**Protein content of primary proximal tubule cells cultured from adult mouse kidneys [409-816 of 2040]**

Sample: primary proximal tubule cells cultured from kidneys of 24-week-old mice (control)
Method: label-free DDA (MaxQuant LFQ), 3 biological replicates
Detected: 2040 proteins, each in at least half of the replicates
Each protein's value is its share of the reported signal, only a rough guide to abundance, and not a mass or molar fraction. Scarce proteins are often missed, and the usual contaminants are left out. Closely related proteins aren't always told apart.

Sptan1, Spectrin alpha chain, non-erythrocytic 1 | 0.045%
Ehd1, EH domain-containing protein 1 | 0.045%
Lrrfip1, Leucine-rich repeat flightless-interacting protein 1 | 0.045%
Lpp, Lipoma-preferred partner homolog | 0.045%
Acp1, Low molecular weight phosphotyrosine protein phosphatase | 0.044%
Srsf3, Serine/arginine-rich splicing factor 3 | 0.044%
Eef2, Elongation factor 2 | 0.044%
Lrpap1, Alpha-2-macroglobulin receptor-associated protein | 0.044%
Atp1a1, Sodium/potassium-transporting ATPase subunit alpha-1 | 0.044%
H1-3, Histone H1.3 | 0.044%
Ndufa4, Cytochrome c oxidase subunit NDUFA4 | 0.044%
Ldha, L-lactate dehydrogenase A chain | 0.044%
Eif3f, Eukaryotic translation initiation factor 3 subunit F | 0.043%
Pdhb, Pyruvate dehydrogenase E1 component subunit beta, mitochondrial | 0.043%
Tkt, Transketolase | 0.043%
Nsfl1c, NSFL1 cofactor p47 | 0.043%
Hnrnpc, Heterogeneous nuclear ribonucleoproteins C1/C2 | 0.043%
Atp6v1f, V-type proton ATPase subunit F | 0.043%
Rtn4, Reticulon-4 | 0.043%
Plpbp, Pyridoxal phosphate homeostasis protein | 0.043%
Rbpms, RNA-binding protein with multiple splicing | 0.042%
Txndc12, Thioredoxin domain-containing protein 12 | 0.042%
Creld2, Protein disulfide isomerase Creld2 | 0.042%
Mdh1, Malate dehydrogenase, cytoplasmic | 0.042%
Ran/Rasl2-9, GTP-binding nuclear protein Ran | 0.042%
Abracl, Costars family protein ABRACL | 0.042%
Arpp19, cAMP-regulated phosphoprotein 19 | 0.041%
P4ha1, Prolyl 4-hydroxylase subunit alpha-1 | 0.041%
Cdc37, Hsp90 co-chaperone Cdc37 | 0.041%
Pdap1, 28 kDa heat- and acid-stable phosphoprotein | 0.041%
Fblim1, Filamin-binding LIM protein 1 | 0.041%
Sec61b, Protein transport protein Sec61 subunit beta | 0.041%
Pgls, 6-phosphogluconolactonase | 0.041%
Pcbd1, Pterin-4-alpha-carbinolamine dehydratase | 0.041%
Sri, Sorcin | 0.041%
Nudc, Nuclear migration protein nudC | 0.041%
Dnaja2, DnaJ homolog subfamily A member 2 | 0.041%
Lamc1, Laminin subunit gamma-1 | 0.041%
Psme1, Proteasome activator complex subunit 1 | 0.04%
Vapb, Vesicle-associated membrane protein-associated protein B | 0.04%
Etfb, Electron transfer flavoprotein subunit beta | 0.04%
Bicd2, Protein bicaudal D homolog 2 | 0.04%
Acat1, Acetyl-CoA acetyltransferase, mitochondrial | 0.04%
Gorasp2, Golgi reassembly-stacking protein 2 | 0.04%
Cbr1, Carbonyl reductase [NADPH] 1 | 0.04%
Kpna2, Importin subunit alpha-1 | 0.04%
Aldob, Fructose-bisphosphate aldolase B | 0.039%
Pdcl3, Phosducin-like protein 3 | 0.039%
Pxn, Paxillin | 0.039%
Cox4i1, Cytochrome c oxidase subunit 4 isoform 1, mitochondrial | 0.039%
Pcbp2, Poly(rC)-binding protein 2 | 0.039%
Uchl1, Ubiquitin carboxyl-terminal hydrolase isozyme L1 | 0.039%
Fhl1, Four and a half LIM domains protein 1 | 0.039%
Ctsl, Procathepsin L | 0.039%
Acaa1a, 3-ketoacyl-CoA thiolase A, peroxisomal | 0.039%
Stx7, Syntaxin-7 | 0.038%
Tmed9, Transmembrane emp24 domain-containing protein 9 | 0.038%
Cycs, Cytochrome c, somatic | 0.038%
Ppp1r12a, Protein phosphatase 1 regulatory subunit 12A | 0.038%
Nup62, Nuclear pore glycoprotein p62 | 0.038%
Actr3, Actin-related protein 3 | 0.038%
Tuba4a, Tubulin alpha-4A chain | 0.038%
Trmt112, Multifunctional methyltransferase subunit TRM112-like protein | 0.038%
Rps14, Small ribosomal subunit protein uS11 | 0.038%
Ppp1r2, Protein phosphatase inhibitor 2 | 0.038%
Rbp1, Retinol-binding protein 1 | 0.037%
Sars1, Serine--tRNA ligase, cytoplasmic | 0.037%
Mycbp, c-Myc-binding protein | 0.037%
Suclg2, Succinate--CoA ligase [GDP-forming] subunit beta, mitochondrial | 0.037%
Lsm8, U6 snRNA-associated Sm-like protein LSm8 | 0.037%
Gcsh, Glycine cleavage system H protein, mitochondrial | 0.037%
Eif1a/Eif1ax, Eukaryotic translation initiation factor 1A | 0.036%
Nudt19, Acyl-coenzyme A diphosphatase NUDT19 | 0.036%
Dazap1, DAZ-associated protein 1 | 0.036%
Ciapin1, Anamorsin | 0.036%
Syap1, Synapse-associated protein 1 | 0.036%
Nid1, Nidogen-1 | 0.036%
Stx12, Syntaxin-12 | 0.036%
Tagln, Transgelin | 0.036%
Asah1, Acid ceramidase | 0.035%
Pak2, Serine/threonine-protein kinase PAK 2 | 0.035%
H2az2/H2az1, Histone H2A.V | 0.035%
Marcksl1, MARCKS-related protein | 0.035%
Eea1, Early endosome antigen 1 | 0.034%
Itga3, Integrin alpha-3 | 0.034%
Tmed4, Transmembrane emp24 domain-containing protein 4 | 0.034%
Aimp1, Aminoacyl tRNA synthase complex-interacting multifunctional protein 1 | 0.034%
Hagh, Hydroxyacylglutathione hydrolase, mitochondrial | 0.034%
Cyp4b1, Cytochrome P450 4B1 | 0.034%
Nucb2, Nucleobindin-2 | 0.034%
Erp44, Endoplasmic reticulum resident protein 44 | 0.034%
Sugt1, Protein SGT1 homolog | 0.034%
Sh3bgrl, Adapter Sh3bgrl | 0.034%
Grpel1, GrpE protein homolog 1, mitochondrial | 0.034%
Itpa, Inosine triphosphate pyrophosphatase | 0.034%
Nedd8, Ubiquitin-like protein NEDD8 | 0.034%
Bag2, BAG family molecular chaperone regulator 2 | 0.033%
M6pr, Cation-dependent mannose-6-phosphate receptor | 0.033%
Fdx1, Adrenodoxin, mitochondrial | 0.033%
Psmc4, 26S proteasome regulatory subunit 6B | 0.033%
Glrx3, Glutaredoxin-3 | 0.033%
Uqcrh, Cytochrome b-c1 complex subunit 6, mitochondrial | 0.033%
Sdha, Succinate dehydrogenase [ubiquinone] flavoprotein subunit, mitochondrial | 0.033%
Snrpc, U1 small nuclear ribonucleoprotein C | 0.033%
Ehhadh, Peroxisomal bifunctional enzyme | 0.033%
Ckap4, Cytoskeleton-associated protein 4 | 0.033%
Hspg2, Basement membrane-specific heparan sulfate proteoglycan core protein | 0.032%
Folr1, Folate receptor alpha | 0.032%
Eny2, Transcription and mRNA export factor ENY2 | 0.032%
Ckb, Creatine kinase B-type | 0.032%
Ppa2, Inorganic pyrophosphatase 2, mitochondrial | 0.032%
Rhoc, Rho-related GTP-binding protein RhoC | 0.032%
Otub1, Ubiquitin thioesterase OTUB1 | 0.032%
Ccn2, CCN family member 2 | 0.032%
Psma7, Proteasome subunit alpha type-7 | 0.032%
Sh3gl1, Endophilin-A2 | 0.032%
Mtap, S-methyl-5'-thioadenosine phosphorylase | 0.032%
Ube2k, Ubiquitin-conjugating enzyme E2 K | 0.032%
Psmc3, 26S proteasome regulatory subunit 6A | 0.032%
Mix23, Protein MIX23 | 0.032%
Eif2s2, Eukaryotic translation initiation factor 2 subunit 2 | 0.032%
Smap, Small acidic protein | 0.032%
Eif3k, Eukaryotic translation initiation factor 3 subunit K | 0.031%
Syncrip, Heterogeneous nuclear ribonucleoprotein Q | 0.031%
Sf1, Splicing factor 1 | 0.031%
Washc2, WASH complex subunit 2 | 0.031%
Pcmt1, Protein-L-isoaspartate(D-aspartate) O-methyltransferase | 0.031%
Lad1, Ladinin-1 | 0.031%
Lypla1, Acyl-protein thioesterase 1 | 0.031%
Psmc1, 26S proteasome regulatory subunit 4 | 0.031%
Capns1, Calpain small subunit 1 | 0.031%
Bid, BH3-interacting domain death agonist | 0.031%
Ccdc124, Coiled-coil domain-containing protein 124 | 0.031%
Cltb, Clathrin light chain B | 0.031%
Strap, Serine-threonine kinase receptor-associated protein | 0.031%
Ugdh, UDP-glucose 6-dehydrogenase | 0.031%
Vamp8, Vesicle-associated membrane protein 8 | 0.031%
Snu13, NHP2-like protein 1 | 0.031%
Gstm1, Glutathione S-transferase Mu 1 | 0.031%
Psme3, Proteasome activator complex subunit 3 | 0.031%
Matr3, Matrin-3 | 0.031%
Erp29, Endoplasmic reticulum resident protein 29 | 0.03%
Tufm, Elongation factor Tu, mitochondrial | 0.03%
Rpl11, Large ribosomal subunit protein uL5 | 0.03%
Hyou1, Hypoxia up-regulated protein 1 | 0.03%
Csnk2b, Casein kinase II subunit beta | 0.03%
Edf1, Endothelial differentiation-related factor 1 | 0.03%
Dag1, Dystroglycan 1 | 0.03%
Trim28, Transcription intermediary factor 1-beta | 0.03%
Ak4, Adenylate kinase 4, mitochondrial | 0.03%
Sdf2l1, Stromal cell-derived factor 2-like protein 1 | 0.03%
Pfdn5, Prefoldin subunit 5 | 0.03%
Lsm4, U6 snRNA-associated Sm-like protein LSm4 | 0.029%
Ubqln2, Ubiquilin-2 | 0.029%
Hibadh, 3-hydroxyisobutyrate dehydrogenase, mitochondrial | 0.029%
Fubp1, Far upstream element-binding protein 1 | 0.029%
Serpine1, Plasminogen activator inhibitor 1 | 0.029%
Eif4e, Eukaryotic translation initiation factor 4E | 0.029%
Tgm2, Protein-glutamine gamma-glutamyltransferase 2 | 0.029%
H4c1, Histone H4 | 0.029%
Ppp2cb, Serine/threonine-protein phosphatase 2A catalytic subunit beta isoform | 0.029%
Dlat, Dihydrolipoyllysine-residue acetyltransferase component of pyruvate dehydrogenase complex, mitochondrial | 0.029%
Akap8, A-kinase anchor protein 8 | 0.029%
Cryz, Quinone oxidoreductase | 0.029%
Dhfr, Dihydrofolate reductase | 0.029%
Rrbp1, Ribosome-binding protein 1 | 0.029%
Psmd4, 26S proteasome non-ATPase regulatory subunit 4 | 0.029%
Ppp1ca, Serine/threonine-protein phosphatase PP1-alpha catalytic subunit | 0.029%
Rbm8a, RNA-binding protein 8A | 0.029%
Cdh6, Cadherin-6 | 0.029%
Timm8a1/Timm8a2, Mitochondrial import inner membrane translocase subunit Tim8 A | 0.029%
Fabp5, Fatty acid-binding protein 5 | 0.028%
Pak1, Serine/threonine-protein kinase PAK 1 | 0.028%
G3bp2, Ras GTPase-activating protein-binding protein 2 | 0.028%
Pabpn1, Polyadenylate-binding protein 2 | 0.028%
Ube2m, NEDD8-conjugating enzyme Ubc12 | 0.028%
Pdlim7, PDZ and LIM domain protein 7 | 0.028%
Palld, Palladin | 0.028%
Cxadr, Coxsackievirus and adenovirus receptor homolog | 0.028%
Rab1a, Ras-related protein Rab-1A | 0.028%
Got1, Aspartate aminotransferase, cytoplasmic | 0.028%
Pawr, PRKC apoptosis WT1 regulator protein | 0.027%
Eif3g, Eukaryotic translation initiation factor 3 subunit G | 0.027%
Eci1, Enoyl-CoA delta isomerase 1, mitochondrial | 0.027%
Ralb, Ras-related protein Ral-B | 0.027%
Nt5e, 5'-nucleotidase | 0.027%
Abhd14b, Putative protein-lysine deacylase ABHD14B | 0.027%
Arl3, ADP-ribosylation factor-like protein 3 | 0.027%
Arpc5, Actin-related protein 2/3 complex subunit 5 | 0.027%
Dpep1, Dipeptidase 1 | 0.027%, seen in 2 of 3
Sqstm1, Sequestosome-1 | 0.027%
Aga, N(4)-(beta-N-acetylglucosaminyl)-L-asparaginase | 0.027%
Ccdc12, Coiled-coil domain-containing protein 12 | 0.027%
Hypk, Huntingtin-interacting protein K | 0.027%
Slc3a2, Amino acid transporter heavy chain SLC3A2 | 0.027%
Dld, Dihydrolipoyl dehydrogenase, mitochondrial | 0.027%
Dnajb11, DnaJ homolog subfamily B member 11 | 0.027%
Psmd9, 26S proteasome non-ATPase regulatory subunit 9 | 0.027%
Ndufa8, NADH dehydrogenase [ubiquinone] 1 alpha subcomplex subunit 8 | 0.027%
Tes, Testin | 0.027%
Pbdc1, Protein PBDC1 | 0.027%
Ndufb7, NADH dehydrogenase [ubiquinone] 1 beta subcomplex subunit 7 | 0.026%
Vamp3, Vesicle-associated membrane protein 3 | 0.026%
Cyc1, Cytochrome c1, heme protein, mitochondrial | 0.026%
Lamb1, Laminin subunit beta-1 | 0.026%
Ppid, Peptidyl-prolyl cis-trans isomerase D | 0.026%
Sec13, Protein SEC13 homolog | 0.026%
Iah1, Isoamyl acetate-hydrolyzing esterase 1 homolog | 0.026%
Psmd7, 26S proteasome non-ATPase regulatory subunit 7 | 0.025%
Atp6v1a, V-type proton ATPase catalytic subunit A | 0.025%
Ndufs8, NADH dehydrogenase [ubiquinone] iron-sulfur protein 8, mitochondrial | 0.025%
Chmp5, Charged multivesicular body protein 5 | 0.025%
Npm3, Nucleoplasmin-3 | 0.025%
Ptbp1, Polypyrimidine tract-binding protein 1 | 0.025%
Palm, Paralemmin-1 | 0.025%
Fech, Ferrochelatase, mitochondrial | 0.025%
Acot13, Acyl-coenzyme A thioesterase 13 | 0.025%
RTRAF, RNA transcription, translation and transport factor protein | 0.025%
Ube2d3, Ubiquitin-conjugating enzyme E2 D3 | 0.025%
Fh, Fumarate hydratase, mitochondrial | 0.025%
Tcea1, Transcription elongation factor A protein 1 | 0.025%
Acat2, Acetyl-CoA acetyltransferase, cytosolic | 0.025%
U2af1, Splicing factor U2AF 35 kDa subunit | 0.024%
Rexo2, Oligoribonuclease, mitochondrial | 0.024%
Grhpr, Glyoxylate reductase/hydroxypyruvate reductase | 0.024%
Hexim1, Protein HEXIM1 | 0.024%
Acy3, N-acyl-aromatic-L-amino acid amidohydrolase (carboxylate-forming) | 0.024%
Vta1, Vacuolar protein sorting-associated protein VTA1 homolog | 0.024%
Lypla2, Acyl-protein thioesterase 2 | 0.024%
Snx1, Sorting nexin-1 | 0.024%
Eif4ebp1, Eukaryotic translation initiation factor 4E-binding protein 1 | 0.024%
Bcam, Basal cell adhesion molecule | 0.024%
Lama5, Laminin subunit alpha-5 | 0.024%
Arf3/Arf1/Arf2, ADP-ribosylation factor 3 | 0.024%
Mrrf, Ribosome-recycling factor, mitochondrial | 0.024%
Smndc1, Survival of motor neuron-related-splicing factor 30 | 0.024%
Vasp, Vasodilator-stimulated phosphoprotein | 0.024%
Ndufb8, NADH dehydrogenase [ubiquinone] 1 beta subcomplex subunit 8, mitochondrial | 0.023%
Adss2, Adenylosuccinate synthetase isozyme 2 | 0.023%
Akr1b1, Aldo-keto reductase family 1 member B1 | 0.023%
Fahd1, Oxaloacetate tautomerase FAHD1, mitochondrial | 0.023%
Psmb1, Proteasome subunit beta type-1 | 0.023%
Septin2, Septin-2 | 0.023%
Cisd2, CDGSH iron-sulfur domain-containing protein 2 | 0.023%
Nampt, Nicotinamide phosphoribosyltransferase | 0.023%
Tardbp, TAR DNA-binding protein 43 | 0.023%
Cops8, COP9 signalosome complex subunit 8 | 0.023%
Ppic, Peptidyl-prolyl cis-trans isomerase C | 0.023%
Ppib, Peptidyl-prolyl cis-trans isomerase B | 0.023%
Dusp3, Dual specificity protein phosphatase 3 | 0.023%
Cstf2, Cleavage stimulation factor subunit 2 | 0.023%
Naxe, NAD(P)H-hydrate epimerase | 0.023%
Bag3, BAG family molecular chaperone regulator 3 | 0.023%
Sar1b, Small COPII coat GTPase SAR1B | 0.023%
Akr7a2, Aflatoxin B1 aldehyde reductase member 2 | 0.023%
Ctnna1, Catenin alpha-1 | 0.023%
Pdha1, Pyruvate dehydrogenase E1 component subunit alpha, somatic form, mitochondrial | 0.023%
Echs1, Enoyl-CoA hydratase, mitochondrial | 0.023%
Cdh2, Cadherin-2 | 0.022%
Oxct1, Succinyl-CoA:3-ketoacid coenzyme A transferase 1, mitochondrial | 0.022%
Pakap, PALM2-AKAP2 fusion protein | 0.022%
Rdx, Radixin | 0.022%
Mettl26, Methyltransferase-like 26 | 0.022%
Aldh4a1, Delta-1-pyrroline-5-carboxylate dehydrogenase, mitochondrial | 0.022%
Pih1d1, PIH1 domain-containing protein 1 | 0.022%
Hpcal1, Hippocalcin-like protein 1 | 0.022%
Dnajc8, DnaJ homolog subfamily C member 8 | 0.022%
Gripap1, GRIP1-associated protein 1 | 0.022%
Clint1, Clathrin interactor 1 | 0.022%
Isca2, Iron-sulfur cluster assembly 2 homolog, mitochondrial | 0.022%
Eif4a1, Eukaryotic initiation factor 4A-I | 0.022%
Pls3, Plastin-3 | 0.022%
Crk, Adapter molecule crk | 0.022%
Sult1d1, Sulfotransferase 1 family member D1 | 0.022%
Clns1a, Methylosome subunit pICln | 0.022%
Parva, Alpha-parvin | 0.022%
Slirp, SRA stem-loop-interacting RNA-binding protein, mitochondrial | 0.022%
Huwe1, E3 ubiquitin-protein ligase HUWE1 | 0.022%
Ces1f, Carboxylesterase 1F | 0.022%
Lin7c, Protein lin-7 homolog C | 0.022%
Nhp2, H/ACA ribonucleoprotein complex subunit 2 | 0.022%
Glyat, Glycine N-acyltransferase | 0.021%
Msi2, RNA-binding protein Musashi homolog 2 | 0.021%
Nsun2, RNA cytosine C(5)-methyltransferase NSUN2 | 0.021%
Rack1, Small ribosomal subunit protein RACK1 | 0.021%
Ndufs5, NADH dehydrogenase [ubiquinone] iron-sulfur protein 5 | 0.021%
Nufip2, FMR1-interacting protein NUFIP2 | 0.021%
Rps3a, Small ribosomal subunit protein eS1 | 0.021%
P10404, MLV-related proviral Env polyprotein | 0.021%
Gsto1, Glutathione S-transferase omega-1 | 0.021%
S100a13, Protein S100-A13 | 0.021%
Snw1, SNW domain-containing protein 1 | 0.021%
Phpt1, 14 kDa phosphohistidine phosphatase | 0.021%
Cbx1, Chromobox protein homolog 1 | 0.021%
Filip1l, Filamin A-interacting protein 1-like | 0.021%
Kpnb1, Importin subunit beta-1 | 0.021%
Lima1, LIM domain and actin-binding protein 1 | 0.021%
Mat2a, S-adenosylmethionine synthase isoform type-2 | 0.021%
Sgta, Small glutamine-rich tetratricopeptide repeat-containing protein alpha | 0.021%
Csrp2, Cysteine and glycine-rich protein 2 | 0.021%
Zpr1, Zinc finger protein ZPR1 | 0.021%
Safb, Scaffold attachment factor B1 | 0.02%
B2m, Beta-2-microglobulin | 0.02%
Slc27a2, Long-chain fatty acid transport protein 2 | 0.02%
Glud1, Glutamate dehydrogenase 1, mitochondrial | 0.02%
Lamtor1, Ragulator complex protein LAMTOR1 | 0.02%
Tspan8, Tetraspanin-8 | 0.02%
Slc25a3, Solute carrier family 25 member 3 | 0.02%
Fbln2, Fibulin-2 | 0.02%
Eif5, Eukaryotic translation initiation factor 5 | 0.02%
Gng5, Guanine nucleotide-binding protein G(I)/G(S)/G(O) subunit gamma-5 | 0.02%, seen in 2 of 3
Keg1, Glycine N-acyltransferase-like protein Keg1 | 0.02%
Lgals3bp, Galectin-3-binding protein | 0.02%
Msra, Mitochondrial peptide methionine sulfoxide reductase | 0.02%
Tom1, Target of Myb1 membrane trafficking protein | 0.02%
Rap1b, Ras-related protein Rap-1b | 0.02%
Nenf, Neudesin | 0.02%
Uchl5, Ubiquitin carboxyl-terminal hydrolase isozyme L5 | 0.02%
Yap1, Transcriptional coactivator YAP1 | 0.02%
Col18a1, Collagen alpha-1(XVIII) chain | 0.02%
Ddx3x/D1Pas1, ATP-dependent RNA helicase DDX3X | 0.02%
Fam107b, Protein FAM107B | 0.02%
Rpl23a, Large ribosomal subunit protein uL23 | 0.02%
Nucks1, Nuclear ubiquitous casein and cyclin-dependent kinase substrate 1 | 0.02%, seen in 2 of 3
Pabpc1, Polyadenylate-binding protein 1 | 0.02%
Gnb2, Guanine nucleotide-binding protein G(I)/G(S)/G(T) subunit beta-2 | 0.02%
Pfdn1, Prefoldin subunit 1 | 0.019%
Nasp, Nuclear autoantigenic sperm protein | 0.019%
Ppl, Periplakin | 0.019%
Ide, Insulin-degrading enzyme | 0.019%
Myg1, MYG1 exonuclease | 0.019%
Anxa4, Annexin A4 | 0.019%
Acyp1, Acylphosphatase-1 | 0.019%, seen in 2 of 3
Hnrnpu, Heterogeneous nuclear ribonucleoprotein U | 0.019%
Cpped1, Serine/threonine-protein phosphatase CPPED1 | 0.019%
Cmc1, COX assembly mitochondrial protein homolog | 0.019%
Grb2, Growth factor receptor-bound protein 2 | 0.019%
Pafah1b3, Platelet-activating factor acetylhydrolase IB subunit alpha1 | 0.019%
Srsf9, Serine/arginine-rich splicing factor 9 | 0.019%
Bola1, BolA-like protein 1 | 0.019%
Ube2g1, Ubiquitin-conjugating enzyme E2 G1 | 0.019%
Sf3a1, Splicing factor 3A subunit 1 | 0.019%
Plat, Tissue-type plasminogen activator | 0.018%
Acadl, Long-chain specific acyl-CoA dehydrogenase, mitochondrial | 0.018%
Ndufa7, NADH dehydrogenase [ubiquinone] 1 alpha subcomplex subunit 7 | 0.018%
Bst1, ADP-ribosyl cyclase/cyclic ADP-ribose hydrolase 2 | 0.018%
Brk1, Protein BRICK1 | 0.018%
H1-5, Histone H1.5 | 0.018%
Acadm, Medium-chain specific acyl-CoA dehydrogenase, mitochondrial | 0.018%
Rbmx, RNA-binding motif protein, X chromosome | 0.018%
Uba1, Ubiquitin-like modifier-activating enzyme 1 | 0.018%
App, Amyloid-beta precursor protein | 0.018%
Susd2, Sushi domain-containing protein 2 | 0.018%, seen in 2 of 3
Mien1, Migration and invasion enhancer 1 | 0.018%
Stam2, Signal transducing adapter molecule 2 | 0.018%
Atxn2l, Ataxin-2-like protein | 0.018%
Hmgn5, High mobility group nucleosome-binding domain-containing protein 5 | 0.018%
Esd, S-formylglutathione hydrolase | 0.018%
Usp5, Ubiquitin carboxyl-terminal hydrolase 5 | 0.018%
Map1lc3b/Map1lc3a, Microtubule-associated protein 1 light chain 3 beta | 0.018%, seen in 2 of 3
Coro1c, Coronin-1C | 0.018%
Idi1, Isopentenyl-diphosphate Delta-isomerase 1 | 0.018%
Snx5, Sorting nexin-5 | 0.018%
Scly, Selenocysteine lyase | 0.018%
Apex1, DNA repair nuclease/redox regulator APEX1 | 0.018%
Rpl9, Large ribosomal subunit protein uL6 | 0.018%, seen in 2 of 3
Pym1, Partner of Y14 and mago | 0.018%
Bag6, Large proline-rich protein BAG6 | 0.018%
Hmox2, Heme oxygenase 2 | 0.018%
Atp1b3, Sodium/potassium-transporting ATPase subunit beta-3 | 0.018%
Timm10, Mitochondrial import inner membrane translocase subunit Tim10 | 0.018%
Mid1ip1, Mid1-interacting protein 1 | 0.018%
Irf2bp2, Interferon regulatory factor 2-binding protein 2 | 0.018%
Ivd, Isovaleryl-CoA dehydrogenase, mitochondrial | 0.017%
Lsm12, Protein LSM12 | 0.017%
Plbd2, Putative phospholipase B-like 2 | 0.017%
Pgp, Glycerol-3-phosphate phosphatase | 0.017%
Sorbs1, Sorbin and SH3 domain-containing protein 1 | 0.017%
Stam, Signal transducing adapter molecule 1 | 0.017%
Vat1, Synaptic vesicle membrane protein VAT-1 homolog | 0.017%
Actc1/Acta1, Actin, alpha cardiac muscle 1 | 0.017%
Sh3glb1, Endophilin-B1 | 0.017%
Sf3a3, Splicing factor 3A subunit 3 | 0.017%
Gtf2f2, General transcription factor IIF subunit 2 | 0.017%
Pef1, Peflin | 0.017%
Igf2r, Cation-independent mannose-6-phosphate receptor | 0.017%
Mapre1, Microtubule-associated protein RP/EB family member 1 | 0.017%
Psmc5, 26S proteasome regulatory subunit 8 | 0.017%
Nudt5, ADP-sugar pyrophosphatase | 0.017%
Dbn1, Drebrin | 0.017%
Bola2, BolA-like protein 2 | 0.017%
Hadh, Hydroxyacyl-coenzyme A dehydrogenase, mitochondrial | 0.017%
Snap29, Synaptosomal-associated protein 29 | 0.017%
Acox1, Peroxisomal acyl-coenzyme A oxidase 1 | 0.017%
Sf3b5, Splicing factor 3B subunit 5 | 0.017%
Lsm3, U6 snRNA-associated Sm-like protein LSm3 | 0.017%, seen in 2 of 3
Ubqln4, Ubiquilin-4 | 0.017%
Itga6, Integrin alpha-6 | 0.017%
Fam136a, Protein FAM136A | 0.017%
Arhgap1, Rho GTPase-activating protein 1 | 0.017%
Lrp2, Low-density lipoprotein receptor-related protein 2 | 0.017%
Rpl10/Rpl10l, Large ribosomal subunit protein uL16 | 0.017%
Lmnb1, Lamin-B1 | 0.017%
Casp8, Caspase-8 | 0.017%
H2-D1, H-2 class I histocompatibility antigen, D-B alpha chain | 0.017%
Itgav, Integrin alpha-V | 0.017%
Timm44, Mitochondrial import inner membrane translocase subunit TIM44 | 0.017%
Pdzk1ip1, PDZK1-interacting protein 1 | 0.017%